Title: Bos taurus H2AFX Histone H2A [Q17QG8]

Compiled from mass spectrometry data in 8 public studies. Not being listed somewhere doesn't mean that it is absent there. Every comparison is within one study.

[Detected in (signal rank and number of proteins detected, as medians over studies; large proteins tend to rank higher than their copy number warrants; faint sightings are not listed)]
• cumulus cells | #81 of 2100 (1 study)
• MDBK cells (Bos taurus with Caprine alphaherpesvirus 1) | #140 of 3100 (1 study)
• MDBK cells | #150 of 3100 (1 study)
• milk somatic cells | #140 of 1500 (1 study)
• cerebral cortex | #200 of 1200 (1 study)
• blastocyst | #780 of 2300 (1 study)
• kidney | #1300 of 5200 (1 study)
• rumen epithelium | #1800 of 3000 (1 study)

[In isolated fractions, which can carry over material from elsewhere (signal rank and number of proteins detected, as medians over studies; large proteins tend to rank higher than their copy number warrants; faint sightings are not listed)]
• bone, hydroxylamine extract of residue | #67 of 290 (1 study)